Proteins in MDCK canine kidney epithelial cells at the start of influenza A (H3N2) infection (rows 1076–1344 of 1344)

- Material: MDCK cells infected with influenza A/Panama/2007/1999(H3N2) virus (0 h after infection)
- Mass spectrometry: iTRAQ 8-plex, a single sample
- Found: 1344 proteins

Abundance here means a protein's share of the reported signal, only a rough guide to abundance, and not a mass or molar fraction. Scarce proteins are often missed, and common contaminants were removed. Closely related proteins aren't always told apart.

Plakophilin 3 (PKP3): 120 ppm; Eukaryotic translation initiation factor 3 subunit H (EIF3H): 120 ppm; Oxysterol-binding protein (OSBP): 120 ppm; Perilipin (PLIN2): 120 ppm; Family with sequence similarity 114 member A2 (FAM114A2): 110 ppm; Ribosomal RNA processing 9, U3 small nucleolar RNA binding protein (RRP9): 110 ppm; Cathepsin B (CTSB): 110 ppm; Casein kinase 1 alpha 1 (CSNK1A1): 110 ppm; Integrin beta (ITGB4): 110 ppm; Carnitine O-palmitoyltransferase (CPT1A): 110 ppm; Regulator of chromosome condensation 1 (RCC1): 110 ppm; Calpactin I light chain (J9P5V4): 110 ppm.
MYG1 exonuclease (MYG1): 110 ppm; Beta-lactamase-like protein 2 (LACTB2): 110 ppm; Epithelial cell adhesion molecule (EPCAM): 110 ppm; Ribosomal RNA processing 12 homolog (RRP12): 110 ppm; Adenylosuccinate synthetase isozyme 2 (ADSS2): 110 ppm; COMM domain-containing protein 3 (COMMD3): 110 ppm; ER lipid raft associated 2 (ERLIN2): 110 ppm; High mobility group protein B1 (HMGB1): 110 ppm; Chitinase domain containing 1 (CHID1): 110 ppm; Signal sequence receptor subunit delta (SSR4): 110 ppm; EPS8 like 1 (EPS8L1): 110 ppm; Phytanoyl-CoA 2-hydroxylase (PHYH): 110 ppm.
RNA-binding motif protein 47 (RBM47): 110 ppm; Dynamin-like 120 kDa protein, form S1 (OPA1): 110 ppm; Cullin 2 (CUL2): 110 ppm; tRNA-dihydrouridine(47) synthase (DUS3L): 110 ppm; WARS1: 110 ppm; Phosphomannomutase (PMM2): 110 ppm; Ubiquitin like modifier activating enzyme 6 (UBA6): 110 ppm; Serine/threonine-protein phosphatase (PPP1CB): 110 ppm; Methionine adenosyltransferase 2 subunit beta (MAT2B): 110 ppm; Programmed cell death 5 (PDCD5): 100 ppm; X-ray repair cross-complementing protein 5 (XRCC5): 100 ppm; Deubiquitinating enzyme 15 (USP15): 100 ppm.
NAD(P) dependent steroid dehydrogenase-like (NSDHL): 100 ppm; RNA binding motif protein 14 (RBM14): 100 ppm; Small nuclear ribonucleoprotein polypeptide A' (LOC111152633): 100 ppm; Tumor necrosis factor receptor type 1-associated DEATH domain protein (TRADD): 100 ppm; RNA binding motif protein 25 (RBM25): 100 ppm; Protein kinase domain-containing protein (CSNK2A1): 100 ppm; Lactoylglutathione lyase (GLO1): 100 ppm; Acetyl-CoA carboxylase 1 (ACACA): 100 ppm; Basigin (BSG): 100 ppm; Guanine nucleotide-binding protein G(I)/G(S)/G(T) subunit beta-1 (GNB1): 97 ppm; Prostaglandin F2 receptor inhibitor (PTGFRN): 97 ppm; Complex I-B15 (NDUFB4): 97 ppm.
Exocyst complex component 7 (EXOC7): 96 ppm; RNA helicase (DDX19A): 96 ppm; Mannose-6-phosphate receptor, cation dependent (M6PR): 96 ppm; Uncharacterized protein (LOC101348589): 95 ppm; Acyl-CoA synthetase long chain family member 4 (ACSL4): 94 ppm; Mitochondrial import inner membrane translocase subunit TIM44 (TIMM44): 94 ppm; Plastin 1 (PLS1): 93 ppm; Glutaminyl-tRNA synthetase (QARS1): 93 ppm; Protein tyrosine kinase 7 (inactive) (PTK7): 93 ppm; Dystonin (DST): 93 ppm; Mitochondrial fission 1 protein (FIS1): 93 ppm; 26S proteasome regulatory subunit RPN11 (PSMD14): 91 ppm.
Enoyl-CoA delta isomerase 1 (ECI1): 91 ppm; NOP58 ribonucleoprotein (NOP58): 91 ppm; DNA mismatch repair protein (MSH2): 90 ppm; Ras-related protein Rab-8A (RAB8A): 90 ppm; Spermidine synthase (SRM): 90 ppm; Uncharacterized protein (LOC482977): 90 ppm; Cytoplasmic FMR1-interacting protein (CYFIP2): 89 ppm; O-GlcNAc transferase subunit p110 (OGT): 89 ppm; Ankyrin repeat and FYVE domain containing 1 (ANKFY1): 89 ppm; Ras-related protein Rab-5C (RAB5C): 88 ppm; Retinol dehydrogenase 11 (RDH11): 88 ppm; Active breakpoint cluster region-related protein (ABR): 88 ppm.
Glutathione S-transferase kappa (GSTK1): 88 ppm; Septin 10 (SEPTIN10): 88 ppm; Rab GDP dissociation inhibitor alpha (GDI1): 88 ppm; Osteoclast stimulating factor 1 (OSTF1): 87 ppm; GDP-4-keto-6-deoxy-D-mannose-3,5-epimerase-4-reductase (GFUS): 86 ppm; Thioredoxin like 1 (TXNL1): 86 ppm; RNA binding motif protein 12 (CPNE1): 86 ppm; Serine/threonine-protein phosphatase 2A 56 kDa regulatory subunit (PPP2R5E): 85 ppm; Carnitine O-octanoyltransferase (CROT): 85 ppm; Phosphoribosyl pyrophosphate synthetase 1 (PRPS1): 84 ppm; Uncharacterized protein (LOC100855730): 83 ppm; Proteasome activator subunit 2 (PSME2): 82 ppm.
UHRF1 binding protein 1 like (UHRF1BP1L): 82 ppm; Prolyl endopeptidase (PREP): 82 ppm; Cysteine rich protein 2 (CRIP2): 82 ppm; Condensin complex subunit 1 (NCAPD2): 81 ppm; Dynein light intermediate chain (DYNC1LI2): 80 ppm; Glycine C-acetyltransferase (GCAT): 80 ppm; Complex I subunit B13 (NDUFA5): 80 ppm; Clathrin interactor 1 (CLINT1): 79 ppm; Prefoldin subunit 5 (PFDN5): 79 ppm; Nucleoporin 50 (NUP50): 79 ppm; Alcohol dehydrogenase (AKR1A1): 79 ppm; Kinesin-like protein (KIF2C): 79 ppm.
Aldehyde dehydrogenase 9 family member A1 (ALDH9A1): 78 ppm; Spectrin beta chain (SPTBN2): 78 ppm; STIP1 homology and U-box containing protein 1 (STUB1): 78 ppm; Protein Hikeshi (HIKESHI): 78 ppm; Caseinolytic mitochondrial matrix peptidase chaperone subunit X (CLPX): 78 ppm; SH3 domain containing GRB2 like, endophilin B2 (SH3GLB2): 78 ppm; NHL repeat containing 2 (NHLRC2): 77 ppm; Proteasome activator subunit 3 (LOC111151323): 77 ppm; RNA helicase (Ddx6): 76 ppm; Carboxymethylenebutenolidase homolog (CMBL): 76 ppm; Regulation of nuclear pre-mRNA domain containing 1B (CREPT): 76 ppm; Dehydrogenase/reductase 7 (DHRS7): 76 ppm.
Proteasome 26S subunit, ATPase 5 (LOC101353736): 76 ppm; AP-2 complex subunit alpha (AP2A1): 76 ppm; Dedicator of cytokinesis 1 (DOCK1): 75 ppm; Ubiquitinyl hydrolase 1 (OTUB1): 74 ppm; Tankyrase 1 binding protein 1 (TNKS1BP1): 74 ppm; RAB1B, member RAS onco family (RAB1B): 74 ppm; Vacuolar protein sorting 45 homolog (VPS45): 73 ppm; PrdX deacylase domain-containing protein 1 (F6Y5M8): 73 ppm; Ribose-phosphate diphosphokinase (PRPS2): 72 ppm; Adenine phosphoribosyltransferase (APRT): 72 ppm; GrpE protein homolog (GRPEL1): 72 ppm; NADH dehydrogenase [ubiquinone] flavoprotein 2, mitochondrial (NDUFV2): 72 ppm.
Integrin subunit alpha 3 (ITGA3): 71 ppm; SWI/SNF related, matrix associated, actin dependent regulator of chromatin subfamily c member 2 (SMARCC2): 70 ppm; Splicing factor 3b subunit 6 (LOC101348008): 70 ppm; Acidic nuclear phosphoprotein 32 family member E (ANP32E): 70 ppm; Developmentally regulated GTP binding protein 2 (Drg2): 70 ppm; Cell division cycle 5 like (CDC5L): 69 ppm; Caspase 6 (CASP6): 68 ppm; RNA helicase (MOV10): 68 ppm; Cyclin dependent kinase 5 (CDK5): 68 ppm; 2-arachidonoylglycerol hydrolase ABHD12 (ABHD12): 68 ppm; Tripartite motif containing 25 (TRIM25): 67 ppm; Dolichyl-diphosphooligosaccharide--protein glycotransferase (STT3A): 66 ppm.
Endonuclease domain containing 1 (ENDOD1): 66 ppm; Vacuolar protein sorting-associated protein 53 homolog (VPS53): 66 ppm; BCL2-associated athanogene 6 (BAG6): 66 ppm; CSD domain-containing protein (LOC111143507): 66 ppm; RNA helicase (ADIPOQ): 66 ppm; Malic enzyme (ME1): 66 ppm; Terpene cyclase/mutase family member (LSS): 66 ppm; Syntaxin-binding protein 2 (STXBP2): 66 ppm; T-complex protein 1 subunit beta (A0A5F4C791): 64 ppm; Cellular communication network factor 1 (CCN1): 64 ppm; Rab3 GTPase-activating protein catalytic subunit (RAB3GAP1): 64 ppm; Ankyrin 3 (ANK3): 64 ppm.
ADP ribosylation factor 6 (ARF6): 64 ppm; RNA helicase (DDX58): 63 ppm; Heteroous nuclear ribonucleoprotein A0 (HNRNPA0): 62 ppm; Ankyrin repeat domain 17 (ANKRD17): 62 ppm; Uncharacterized protein (A0A5F4C551): 62 ppm; Heat shock protein family A (Hsp70) member 2 (HSPA2): 62 ppm; Nucleoporin 54 (NUP54): 61 ppm; RNA polymerase II, I and III subunit E (POLR2E): 60 ppm; Procollagen-proline 4-dioxygenase (P4HA2): 60 ppm; RNA cytidine acetyltransferase (NAT10): 60 ppm; Serine palmitoyltransferase long chain base subunit 1 (SPTLC1): 59 ppm; Ubiquitination factor E4A (ATP5MG): 59 ppm.
Serine and arginine rich splicing factor 5 (LOC111148633): 59 ppm; Family with sequence similarity 120A (FAM120A): 59 ppm; LUC7 like (LUC7L): 58 ppm; Transportin 3 (TNPO3): 58 ppm; Signal recognition particle subunit SRP72 (SRP72): 56 ppm; RNA binding motif protein 3 (RBM3): 55 ppm; Protein arginine N-methyltransferase 5 (PRMT5): 55 ppm; Exportin 7 (XPO7): 55 ppm; Ferritin light chain (FTL): 53 ppm; NLR family member X1 (NLRX1): 53 ppm; Chaperonin containing TCP1 subunit 6B (CCT6B): 51 ppm; Inositol polyphosphate-1-phosphatase (INPP1): 51 ppm.
Complement component 1 Q subcomponent-binding protein, mitochondrial (C1QBP): 50 ppm; Histidine triad nucleotide binding protein 2 (HINT2): 50 ppm; G3BP stress granule assembly factor 2 (G3BP2): 50 ppm; Tyrosine-protein kinase (LYN): 49 ppm; Muscleblind like splicing regulator 1 (MBNL1): 49 ppm; DnaJ heat shock protein family (Hsp40) member C7 (DNAJC7): 49 ppm; Uncharacterized protein (NDUFC2): 49 ppm; Ubiquilin 1 (UBQLN1): 49 ppm; RNA binding motif protein 12 (RBM12): 48 ppm; 4F2 cell-surface antigen heavy chain (4F2hc): 48 ppm; COPI coat complex subunit gamma 2 (COPG2): 47 ppm; RAP2B, member of RAS onco family (RAP2B): 47 ppm.
Caspase 8 (CASP8): 47 ppm; Importin 4 (IPO4): 47 ppm; Ras-related protein Rab-5A (RAB5A): 45 ppm; COP9 signalosome complex subunit 2 (COPS2): 45 ppm; mRNA-capping enzyme (RNGTT): 44 ppm; DnaJ heat shock protein family (Hsp40) member C17 (DNAJC17): 43 ppm; Eukaryotic translation initiation factor 3 subunit K (EIF3K): 43 ppm; HBS1-like protein (HBS1L): 43 ppm; SEC24 homolog C, COPII coat complex component (SEC24C): 42 ppm; Proteasome 26S subunit, non-ATPase 12 (PSMD12): 42 ppm; Phosphoacetylglucosamine mutase (PGM3): 42 ppm; Complex I-30kD (NDUFS3): 42 ppm.
Cysteine and histidine rich domain containing 1 (CHORDC1): 41 ppm; Insulin like growth factor 2 mRNA binding protein 2 (IGF2BP2): 41 ppm; Acetyl-CoA acyltransferase 1 (ACAA1): 41 ppm; RNA helicase (DDX42): 41 ppm; ADP ribosylation factor GTPase activating protein 2 (ARFGAP2): 41 ppm; RB binding protein 4, chromatin remodeling factor (RBBP4): 39 ppm; ADP ribosylation factor guanine nucleotide exchange factor 1 (ARFGEF1): 38 ppm; LPS responsive beige-like anchor protein (LRBA): 38 ppm; 2'-5' oligoadenylate synthase (OAS1): 38 ppm; Prenylcysteine oxidase 1 (PCYOX1): 37 ppm; Immunoglobulin binding protein 1 (AWAT1): 37 ppm; Non-specific serine/threonine protein kinase (STK4): 36 ppm.
Ribonucleotide reductase regulatory subunit M2 (RRM2): 36 ppm; Tubulin-folding cofactor E (TBCE): 36 ppm; Golgi associated, gamma adaptin ear containing, ARF binding protein 3 (GGA3): 35 ppm; Annexin (ANXA6): 34 ppm; Laminin subunit gamma 2 (LAMC2): 34 ppm; Ubiquitin carboxyl-terminal hydrolase (USP4): 34 ppm; Golgin B1 (GOLGB1): 33 ppm; E3 ubiquitin-protein ligase TRIP12 (TRIP12): 33 ppm; Uncharacterized protein (LOC490617): 33 ppm; Solute carrier family 35 member B2 (SLC35B2): 32 ppm; Transglutaminase 2 (TGM2): 31 ppm; Hydroxymethylbilane hydrolyase [cyclizing] (UROS): 30 ppm.
Cell division control protein 42 homolog (J9P730): 30 ppm; TAR DNA-binding protein 43 (TARDBP): 30 ppm; Guanine nucleotide-binding protein-like 3 (GNL3): 30 ppm; Transgelin (TAGLN3): 30 ppm; Serpin B5 (SERPINB5): 30 ppm; L-lactate dehydrogenase (A0A5F4D441): 30 ppm; Uncharacterized protein (LOC100683203): 29 ppm; Eukaryotic translation initiation factor 2B subunit beta (EIF2B2): 29 ppm; Glyceraldehyde-3-phosphate dehydrogenase (GAPDHS): 28 ppm; Pyridoxal kinase (PDXK): 28 ppm; Sodium/potassium-transporting ATPase subunit alpha (ATP1A4): 27 ppm; Striatin (STRN): 27 ppm.
Multidrug and toxin extrusion protein (ALDH3A2): 27 ppm; Hydroxysteroid dehydrogenase like 2 (HSDL2): 27 ppm; Stomatin like 2 (STOML2): 27 ppm; Eukaryotic translation initiation factor 4 gamma 3 (EIF4G3): 26 ppm; Myosin heavy chain 10 (MYH10): 25 ppm; RB binding protein 6, ubiquitin ligase (RBBP6): 25 ppm; GTP_EFTU_D3 domain-containing protein (J9PA89): 24 ppm; KIAA1217: 23 ppm; Aldo-keto reductase family 7 like (gene/pseudogene) (AKR7A2): 22 ppm; RNA-binding protein PNO1 (PNO1): 21 ppm; TIA1 cytotoxic granule associated RNA binding protein (LOC111147947): 21 ppm; Anoctamin (ANO6): 21 ppm.
ADP ribosylation factor like GTPase 1 (ARL1): 20 ppm; GDP-fucose protein O-fucosyltransferase 1 (POFUT1): 20 ppm; Dynein light chain (DNCL1): 19 ppm; Mediator complex subunit 12 (MED12): 19 ppm; CAP-Gly domain containing linker protein 1 (CLIP1): 18 ppm; Casein kinase 2 alpha 2 (CSNK2A2): 18 ppm; 5-methyltetrahydrofolate-homocysteine methyltransferase reductase (MTRR): 17 ppm; GBD/FH3 domain-containing protein (LOC490877): 17 ppm; 5'-3' exoribonuclease (XRN2): 16 ppm; O-acyl-ADP-ribose deacylase 1 (OARD1): 15 ppm; Eukaryotic translation initiation factor 4B (EIF4B): 14 ppm; Poly(rC) binding protein 3 (PCBP3): 14 ppm.
N-acyl-L-amino-acid amidohydrolase (ACY1): 14 ppm; Synaptosome associated protein 29 (SNAP29): 14 ppm; Nucleoporin 133 (NUP133): 14 ppm; Eukaryotic translation initiation factor 3 subunit M (EIF3M): 13 ppm; Replication protein A subunit (RPA1): 13 ppm; Acyl-CoA thioesterase 7 (ACOT7): 12 ppm; Mevalonate kinase (MVK): 12 ppm; RNA helicase (DDX39B): 12 ppm; Phospholipase A2 (PLA2G4A): 12 ppm; RNA helicase (DDX54): 12 ppm; Chromosome 7 C1orf116 homolog (C7H1orf116): 11 ppm; Heteroous nuclear ribonucleoprotein H2 (HNRNPH2): 10 ppm.
Dipeptidyl peptidase 9 (DPP9): 10 ppm; Decapping mRNA 1A (DCP1A): 9.2 ppm; Progesterone receptor membrane component 2 (PGRMC2): 8.3 ppm; Phosphoribosyl pyrophosphate synthetase associated protein 2 (PRPSAP2): 8.3 ppm; Ubiquilin 4 (UBQLN4): 7.4 ppm.